mt:CoII (Cytochrome c oxidase subunit 2), Drosophila melanogaster

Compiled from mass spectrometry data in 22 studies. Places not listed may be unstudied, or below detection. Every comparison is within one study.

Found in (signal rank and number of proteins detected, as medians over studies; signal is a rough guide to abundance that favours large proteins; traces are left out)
- whole body [no. 45 of 3100 (3 studies, 31 to 250)]
- prepupa [no. 110 of 6900 (1 study)]
- flight muscle [no. 91 of 2200 (1 study)]
- head [no. 190 of 4600 (4 studies, 40 to 360)]
- midgut [no. 280 of 1400 (3 studies, 130 to 610)]
- testis [no. 670 of 5700 (1 study)]
- female reproductive tract [no. 400 of 1700 (1 study)]
- male accessory gland [no. 410 of 1500 (1 study)]
- larva [no. 1100 of 5100 (2 studies, 890 to 1300)]
- S2R+ cells [no. 2500 of 4200 (1 study)]

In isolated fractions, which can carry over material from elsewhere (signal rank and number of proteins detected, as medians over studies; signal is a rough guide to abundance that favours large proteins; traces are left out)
- embryo, nucleus [no. 140 of 3600 (1 study)]
- L2-4 cells, final pellet [no. 170 of 3300 (1 study)]
- Kc167 cells, nucleus [no. 210 of 3600 (1 study)]
- L2-4 cells, membranes [no. 350 of 3900 (1 study)]
- S2 cells, lipid droplets [no. 600 of 4100 (1 study)]
- L2-4 cells, soluble nuclear extract [no. 610 of 3800 (1 study)]
- L2-4 cells, chromatin [no. 850 of 3400 (1 study)]

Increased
- P. entomophila infection (6 h) vs uninfected, in dissected guts of adult male Drosophila melanogaster: 2.1× (n=5)
- P. entomophila infection (16 h) vs uninfected, in dissected guts of adult female Drosophila melanogaster: 2.4× (n=5)

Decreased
- POLγ exonuclease-deficient mtDNA mutator vs tamas wild-type control, in fat body of third instar Drosophila melanogaster larvae: 2.2× (n=4)
- POLγ exonuclease-deficient mtDNA mutator vs tamas wild-type control, in whole third instar Drosophila melanogaster larvae: 2.2× (n=4)
- Lsp2 knockdown vs control, in Drosophila melanogaster prepupae: 1.6× (n=6)
- Fl(2)d knockdown vs lacZ control knockdown, in Drosophila S2R+ cells: 1.9× (n=4)
- germ-free vs conventionally reared, in whole Drosophila melanogaster flies: 1.6× (n=3)

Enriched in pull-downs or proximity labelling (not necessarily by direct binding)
- Golgi Mgat2-TurboID vs cytosolic V5-TurboID labeling, in NeutrAvidin pull-downs of biotinylated proteins from fat body of Drosophila melanogaster larvae 0 h after wing imaginal disc ablation: 2.1× (n=3)
- ER BirA*G3-ER vs cytosolic V5-TurboID labeling, in NeutrAvidin pull-downs of biotinylated proteins from fat body of Drosophila melanogaster larvae 0 h after wing imaginal disc ablation: 2.4× (n=3)
- Shu-FLAG pull-down vs luciferase-FLAG pull-down, in anti-FLAG pull-downs from Drosophila melanogaster OSCs expressing Shu-FLAG vs anti-FLAG pull-downs from Drosophila melanogaster OSCs expressing luciferase-FLAG: quantified only in Shu-FLAG (n=3)